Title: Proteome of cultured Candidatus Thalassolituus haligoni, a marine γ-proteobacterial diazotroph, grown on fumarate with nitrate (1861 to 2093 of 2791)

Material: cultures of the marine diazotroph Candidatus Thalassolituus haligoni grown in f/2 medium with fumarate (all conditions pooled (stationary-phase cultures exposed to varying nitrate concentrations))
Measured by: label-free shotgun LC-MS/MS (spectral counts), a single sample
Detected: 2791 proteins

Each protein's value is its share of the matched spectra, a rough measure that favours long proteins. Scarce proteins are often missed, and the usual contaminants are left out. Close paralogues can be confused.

peg700 (Urea ABC transporter, urea binding protein): 100 ppm; peg710 (Arginine ABC transporter, permease protein ArtQ): 100 ppm; peg3080 (S-adenosylmethionine-dependent methyltransferase Functionally Coupled to the MukBEF Chromosome Partitioning Mechanism): 100 ppm; peg521 (Acetaldehyde dehydrogenase, acetylating, (EC 1.2.1.10) in gene cluster for degradation of phenols, cresols, catechol): 100 ppm; peg297 (Uricase (urate oxidase) (EC 1.7.3.3)): 100 ppm; peg1064 (Chemotaxis protein methyltransferase CheR (EC 2.1.1.80)): 100 ppm; peg274 (hypothetical protein): 100 ppm; peg1363 (Glycerol-3-phosphate acyltransferase (EC 2.3.1.15)): 100 ppm; peg2970 (Protocatechuate 4,5-dioxygenase alpha chain (EC 1.13.11.8)): 100 ppm; peg1825 (Branched-chain amino acid transport ATP-binding protein LivF (TC 3.A.1.4.1)): 100 ppm; peg152 (3-oxoacyl-[acyl-carrier protein] reductase (EC 1.1.1.100)): 100 ppm; peg3131 (Nitrite transporter from formate/nitrite family): 100 ppm; peg3478 (hypothetical protein): 100 ppm; peg1187 (Chemotaxis regulator - transmits chemoreceptor signals to flagelllar motor components CheY): 100 ppm; peg1104 (hypothetical protein): 100 ppm; peg1735 (Thiazole biosynthesis protein ThiG): 100 ppm; peg1911 (FIG005121: SAM-dependent methyltransferase (EC 2.1.1.-)): 100 ppm; peg2016 (Nitrogen regulatory protein PII): 100 ppm; peg3123 (Glutathione S-transferase, unnamed subgroup (EC 2.5.1.18)): 100 ppm; peg1228 (Bll5268 protein): 100 ppm; peg2007 (hypothetical protein): 100 ppm; peg461 (Aldehyde dehydrogenase (EC 1.2.1.3), PaaZ): 100 ppm; peg2913 (Type IV fimbrial biogenesis protein PilW): 99 ppm; peg87 (ADP-ribose pyrophosphatase (EC 3.6.1.13)): 99 ppm; peg2442 (Transcriptional regulator, MarR family): 99 ppm; peg363 (Hydrolase): 99 ppm; peg3258 (Glutaredoxin-related protein): 99 ppm; peg3446 (Leucine-responsive regulatory protein, regulator for leucine (or lrp) regulon and high-affinity branched-chain amino acid transport system): 99 ppm.
peg786 (Cell division protein DivIC (FtsB), stabilizes FtsL against RasP cleavage): 99 ppm; peg1542 (Quinone oxidoreductase (EC 1.6.5.5)): 99 ppm; peg2402 (4-hydroxybenzoyl-CoA thioesterase family active site): 99 ppm; peg1440 (Diadenosine tetraphosphatase and related serine/threonine protein phosphatases): 99 ppm; peg2771 (hypothetical protein): 99 ppm; peg1507 (Type cbb3 cytochrome oxidase biogenesis protein CcoI): 99 ppm; peg3328 (Sensor protein PhoQ (EC 2.7.13.3)): 99 ppm; peg2574 (Patatin): 99 ppm; peg3433 (FIG139976: hypothetical protein): 99 ppm; peg2268 (Para-aminobenzoate synthase, aminase component (EC 2.6.1.85)): 99 ppm; peg2199 (DNA-binding response regulator, LuxR family): 99 ppm; peg3460 (Transcriptional regulator, MarR family): 99 ppm; peg2298 (Vitamin B12 ABC transporter, B12-binding component BtuF): 99 ppm; peg1697 (FIG001454: Transglutaminase-like enzymes, putative cysteine proteases): 99 ppm; peg595 (Sensory box histidine kinase/response regulator): 99 ppm; peg2707 (Magnesium and cobalt efflux protein CorC): 96 ppm; peg1038 (Iron-uptake factor PiuC): 96 ppm; peg3764 (Ethanolamine ammonia-lyase heavy chain (EC 4.3.1.7)): 96 ppm; peg3411 (probable iron binding protein from the HesB_IscA_SufA family in Nif operon): 96 ppm; peg3634 (Sarcosine oxidase gamma subunit (EC 1.5.3.1)): 96 ppm; peg3475 (Transcriptional regulator, GntR family): 96 ppm; peg1885 (tRNA 5-methylaminomethyl-2-thiouridine synthase TusD): 96 ppm; peg168 (poly (3-hydroxybutyrate) depolymerase): 96 ppm; peg3298 (transcriptional regulator, Crp/Fnr family): 96 ppm; peg3820 (Cation efflux system protein): 96 ppm; peg3118 (putative ATP-binding protein): 96 ppm; peg1528 (Predicted L-lactate dehydrogenase, Fe-S oxidoreductase subunit YkgE): 96 ppm; peg1706 (Capsular polysaccharide export system protein KpsC): 96 ppm.
peg1157 (Type IV fimbrial biogenesis protein PilW): 96 ppm; peg262 (Glutathione transferase (EC 2.5.1.18)): 96 ppm; peg3668 (FIG00986085: hypothetical protein): 96 ppm; peg2575 (NAD-dependent protein deacetylase of SIR2 family): 96 ppm; peg2232 (CRISPR-associated protein, Cse2 family): 96 ppm; peg1642 (Thioredoxin reductase (EC 1.8.1.9)): 96 ppm; peg1182 (Flagellar motor switch protein FliG): 96 ppm; peg25 (Acyl carrier protein (ACP2)): 96 ppm; peg2717 (Cell division protein FtsQ): 96 ppm; peg2747 (Regulatory protein CysB): 96 ppm; peg283 (Nitrogen fixation-related protein): 96 ppm; peg1443 (FIG00953934: hypothetical protein): 96 ppm; peg2928 (Cytochrome c-type biogenesis protein DsbD, protein-disulfide reductase (EC 1.8.1.8)): 93 ppm; peg535 (Fumarylacetoacetate hydrolase family protein): 93 ppm; peg2869 (Sulfate permease, Trk-type): 93 ppm; peg3679 (Transcriptional regulator, AraC family): 93 ppm; peg279 (ABC-type multidrug transport system, permease component): 93 ppm; peg3163 (CDP-diacylglycerol--serine O-phosphatidyltransferase (EC 2.7.8.8)): 93 ppm; peg1802 (Leucine-, isoleucine-, valine-, threonine-, and alanine-binding protein): 93 ppm; peg1172 (hypothetical protein): 93 ppm; peg3996 (Hydroxymethylpyrimidine ABC transporter, substrate-binding component): 93 ppm; peg2973 (4-carboxy-4-hydroxy-2-oxoadipate aldolase (EC 4.1.3.17)): 93 ppm; peg2124 (Unknown, probable transcriptional regulator): 93 ppm; peg1812 (FIG01150669: hypothetical protein): 93 ppm; peg484 (FIG002188: hypothetical protein): 93 ppm; peg1810 (Transcriptional regulator, GntR family domain / Aspartate aminotransferase (EC 2.6.1.1)): 93 ppm; peg303 (RelE/StbE replicon stabilization toxin): 93 ppm; peg234 (periplasmic sensor signal transduction histidine kinase): 93 ppm.
peg1648 (Exodeoxyribonuclease V gamma chain (EC 3.1.11.5)): 91 ppm; peg2584 (hypothetical protein): 91 ppm; peg1369 (Iron-sulfur cluster regulator IscR): 91 ppm; peg1067 (Ribonuclease T (EC 3.1.13.-)): 91 ppm; peg3947 (Spermidine synthase-like protein): 91 ppm; peg3566 (COG1720: Uncharacterized conserved protein): 91 ppm; peg3406 (hypothetical protein): 91 ppm; peg2694 (4-diphosphocytidyl-2-C-methyl-D-erythritol kinase (EC 2.7.1.148)): 91 ppm; peg2324 (FKBP-type peptidyl-prolyl cis-trans isomerase SlyD (EC 5.2.1.8)): 91 ppm; peg2505 (MotA/TolQ/ExbB proton channel family protein): 91 ppm; peg1839 (probable porin): 91 ppm; peg1858 (5,10-methylenetetrahydrofolate reductase (EC 1.5.1.20)): 91 ppm; peg1458 (hypothetical protein): 91 ppm; peg3819 (Hemolysin activation/secretion protein): 91 ppm; peg678 (hypothetical protein( EC:4.6.1.1 )): 91 ppm; peg2881 (hypothetical protein): 91 ppm; peg2497 (SirA protein homolog): 91 ppm; peg1646 (hypothetical protein): 91 ppm; peg3100 (2-oxo-hepta-3-ene-1,7-dioic acid hydratase (EC 4.2.-.-)): 91 ppm; peg2642 (Heat shock (predicted periplasmic) protein YciM, precursor): 91 ppm; peg1066 (hypothetical protein): 91 ppm; peg1763 (hypothetical protein): 91 ppm; peg2282 (hypothetical protein): 91 ppm; peg2317 (Phospholipid-binding protein): 91 ppm; peg570 (dienelactone hydrolase family protein): 91 ppm; peg757 (FIG137478: Hypothetical protein YbgI): 91 ppm; peg973 (FIG00786182: hypothetical protein): 91 ppm; peg580 (2-keto-4-pentenoate hydratase (EC 4.2.1.80)): 91 ppm.
peg554 (Molybdenum cofactor biosynthesis protein MoaB): 91 ppm; peg974 (Cell division topological specificity factor MinE): 91 ppm; peg636 (hypothetical protein): 91 ppm; peg3181 (Stringent starvation protein B): 91 ppm; peg1570 (Sensory box histidine kinase/response regulator): 91 ppm; peg960 (D-tyrosyl-tRNA(Tyr) deacylase (EC 3.6.1.n1)): 88 ppm; peg79 (Cytochrome oxidase biogenesis protein Sco1/SenC/PrrC, putative copper metallochaperone): 88 ppm; peg2247 (Phosphate:acyl-ACP acyltransferase PlsX): 88 ppm; peg2836 (Preprotein translocase subunit SecG (TC 3.A.5.1.1)): 88 ppm; peg430 (Vanillate O-demethylase oxygenase subunit (EC 1.14.13.82)): 88 ppm; peg1732 (Hydroxymethylpyrimidine phosphate synthase ThiC (EC 4.1.99.17)): 88 ppm; peg1462 (hypothetical protein): 88 ppm; peg983 (Aminobutyraldehyde dehydrogenase (EC 1.2.1.19)): 88 ppm; peg45 (TsaC protein (YrdC domain) required for threonylcarbamoyladenosine t(6)A37 modification in tRNA): 88 ppm; peg1126 (hypothetical protein): 88 ppm; peg2793 (hypothetical protein): 88 ppm; peg3306 (Conserved uncharacterized protein CreA): 88 ppm; peg2176 (Sensor histidine kinase): 88 ppm; peg2438 (ABC transporter, ATP-binding protein): 88 ppm; peg894 (Glucose-1-phosphate thymidylyltransferase (EC 2.7.7.24)): 88 ppm; peg2769 (ribosomal protein S6 glutaminyl transferase related protein): 88 ppm; peg3008 (Oxidoreductase, short-chain dehydrogenase/reductase family (EC 1.1.1.-)): 88 ppm; peg316 (site-specific DNA-methyltransferase): 88 ppm; peg108 (16S rRNA (guanine(966)-N(2))-methyltransferase (EC 2.1.1.171) ## SSU rRNA m(2)G966): 88 ppm; peg2213 (FKBP-type peptidyl-prolyl cis-trans isomerase / Macrophage infectivity potentiator): 88 ppm; peg1101 (FIG074102: hypothetical protein): 88 ppm; peg677 (DTW domain protein): 85 ppm; peg2626 (Flagellar synthesis regulator FleN): 85 ppm.
peg3842 (NADPH:quinone oxidoreductase 2): 85 ppm; peg3299 (Alcohol dehydrogenase (EC 1.1.1.1)): 85 ppm; peg1664 (hypothetical protein): 85 ppm; peg1144 (N-acetylmuramoyl-L-alanine amidase (EC 3.5.1.28) AmpD): 85 ppm; peg2548 (Glutamate Aspartate transport system permease protein GltJ (TC 3.A.1.3.4)): 85 ppm; peg1621 (hypothetical protein): 85 ppm; peg3180 (Methionine aminopeptidase (EC 3.4.11.18)): 85 ppm; peg2437 (FIG00443700: hypothetical protein): 85 ppm; peg2413 (Mobile element protein): 85 ppm; peg1944 (endonuclease/exonuclease/phosphatase family protein): 85 ppm; peg3521 (Esterase/lipase): 85 ppm; peg3860 (hypothetical protein): 85 ppm; peg2600 (hypothetical protein): 85 ppm; peg241 (Ornithine cyclodeaminase (EC 4.3.1.12)): 85 ppm; peg2111 (Starvation lipoprotein Slp paralog): 85 ppm; peg1976 (site-specific recombinase, phage integrase family): 85 ppm; peg3194 (Excinuclease ATPase subunit): 85 ppm; peg1329 (Ferric siderophore transport system, biopolymer transport protein ExbB): 85 ppm; peg1906 (Excinuclease ABC subunit C): 85 ppm; peg1417 (NAD(FAD)-utilizing dehydrogenases): 83 ppm; peg728 (Glutaredoxin): 83 ppm; peg3456 (Transcriptional regulator, MarR family): 83 ppm; peg803 (hypothetical protein): 83 ppm; peg1408 (Membrane-associated zinc metalloprotease): 83 ppm; peg850 (OsmC/Ohr family protein): 83 ppm; peg2622 (Signal transduction histidine kinase CheA (EC 2.7.3.-)): 83 ppm; peg635 (Acyltransferase family protein): 83 ppm; peg3219 (Serine phosphatase RsbU, regulator of sigma subunit): 83 ppm.
peg2326 (ATP-dependent DNA helicase UvrD/PcrA, actinomycete paralog): 83 ppm; peg1589 (Monoamine oxidase (1.4.3.4)): 83 ppm; peg3774 (Putative protein-S-isoprenylcysteine methyltransferase): 83 ppm; peg1099 (Transcriptional regulator, LysR family): 83 ppm; peg2099 (Sulfate permease): 83 ppm; peg2001 (NADH dehydrogenase (EC 1.6.99.3)): 83 ppm; peg1269 (probably aromatic ring hydroxylating enzyme, evidenced by COGnitor): 83 ppm; peg477 (Universal stress protein family): 83 ppm; peg3834 (Formamidase amiF (EC 3.5.1.49)): 83 ppm; peg349 (4Fe-4S ferredoxin, iron-sulfur binding): 83 ppm; peg3761 (hypothetical protein): 83 ppm; peg629 (TRAP transporter solute receptor, unknown substrate 3): 83 ppm; peg3217 (3'-5' exonuclease domain similar to epsilon subunit of DNA polymerase III, PA3232-type): 80 ppm; peg3070 (2-amino-4-hydroxy-6-hydroxymethyldihydropteridine pyrophosphokinase (EC 2.7.6.3)): 80 ppm; peg3091 (Universal stress protein family): 80 ppm; peg2748 (Hydroxymethylpyrimidine ABC transporter, substrate-binding component): 80 ppm; peg3997 (diguanylate cyclase/phosphodiesterase (GGDEF & EAL domains) with PAS/PAC sensor(s)): 80 ppm; peg2774 (Phospholipase A1 precursor (EC 3.1.1.32, EC 3.1.1.4)): 80 ppm; peg302 (RelB/StbD replicon stabilization protein (antitoxin to RelE/StbE)): 80 ppm; peg752 (YrbA protein): 80 ppm; peg3012 (TonB-dependent receptor): 80 ppm; peg3064 (Uncharacterized protein AF_0817 precursor): 80 ppm; peg65 (Fic family protein): 80 ppm; peg3044 (Transcriptional regulator, LysR family, in formaldehyde detoxification operon): 80 ppm; peg3523 (2-dehydropantoate 2-reductase (EC 1.1.1.169)): 80 ppm; peg947 (dTDP-4-dehydrorhamnose reductase (EC 1.1.1.133)): 80 ppm; peg3227 (Outer membrane protein A precursor): 80 ppm; peg84 (Zinc ABC transporter, periplasmic-binding protein ZnuA): 80 ppm.
peg3251 (4-alpha-glucanotransferase (amylomaltase) (EC 2.4.1.25)): 80 ppm; peg3040 (2,3-diketo-5-methylthiopentyl-1-phosphate enolase-phosphatase (EC 3.1.3.77)): 80 ppm; peg2118 (hypothetical protein): 80 ppm; peg1749 (Beta N-acetyl-glucosaminidase (EC 3.2.1.52)): 80 ppm; peg382 (Chemotaxis response regulator protein-glutamate methylesterase CheB (EC 3.1.1.61)): 77 ppm; peg1415 (Ribonuclease HII (EC 3.1.26.4)): 77 ppm; peg3632 (Transcriptional regulator, TetR family): 77 ppm; peg2217 (Arsenate reductase (EC 1.20.4.1)): 77 ppm; peg3968 (5-formyltetrahydrofolate cyclo-ligase (EC 6.3.3.2)): 77 ppm; peg8 (1-acyl-sn-glycerol-3-phosphate acyltransferase (EC 2.3.1.51)): 77 ppm; peg2542 (Electron transport complex protein RnfB): 77 ppm; peg2887 (FIG003276: zinc-binding protein): 77 ppm; peg3071 (Dihydroneopterin aldolase (EC 4.1.2.25)): 77 ppm; peg3414 (4Fe-4S ferredoxin, nitrogenase-associated): 77 ppm; peg2974 (4-oxalomesaconate hydratase (EC 4.2.1.83)): 77 ppm; peg1960 (Cobalt-zinc-cadmium resistance protein CzcD): 77 ppm; peg3316 (hypothetical protein): 77 ppm; peg3932 (hypothetical protein): 77 ppm; peg3287 (DNA ligase (ATP) (EC 6.5.1.1)): 77 ppm; peg3378 (hypothetical protein): 77 ppm; peg593 (Probable two-component response regulator): 77 ppm; peg2981 (Magnesium and cobalt transport protein CorA): 77 ppm; peg1076 (Homoserine O-acetyltransferase (EC 2.3.1.31)): 77 ppm; peg2354 (NAD(FAD)-utilizing dehydrogenases): 75 ppm; peg2743 (Hemerythrin-like protein PA1673): 75 ppm; peg384 (Lipopolysaccharide heptosyltransferase I (EC 2.4.1.-)): 75 ppm; peg3695 (Transcriptional regulator, LysR family): 75 ppm; peg3657 (3-oxoacyl-[acyl-carrier protein] reductase (EC 1.1.1.100)): 75 ppm.
peg3288 (2-amino-4-hydroxy-6-hydroxymethyldihydropteridine pyrophosphokinase (EC 2.7.6.3)): 75 ppm; peg1530 (Predicted L-lactate dehydrogenase, hypothetical protein subunit YkgG): 75 ppm; peg1939 (23S rRNA (guanine-N-2-) -methyltransferase rlmG (EC 2.1.1.-)): 75 ppm; peg324 (4-aminobutyraldehyde dehydrogenase (EC 1.2.1.19)): 75 ppm; peg13 (FIG022199: FAD-binding protein): 75 ppm; peg117 (Ribosome-associated heat shock protein implicated in the recycling of the 50S subunit (S4 paralog)): 75 ppm; peg1407 (1-deoxy-D-xylulose 5-phosphate reductoisomerase (EC 1.1.1.267)): 75 ppm; peg2640 (Deoxycytidine triphosphate deaminase (EC 3.5.4.13)): 75 ppm; peg2908 (hypothetical protein): 75 ppm.